Ca3427-like PBP 2 domain-containing protein (NCU07738), Neurospora crassa

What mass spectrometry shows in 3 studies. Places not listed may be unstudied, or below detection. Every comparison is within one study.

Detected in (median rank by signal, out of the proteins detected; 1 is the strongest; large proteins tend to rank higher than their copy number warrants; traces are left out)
- mycelium	#530 of 3600 (1 study)
- conidia	#600 of 3600 (1 study)
- cultured cells	#900 of 3200 (2 studies, 800 to 1000)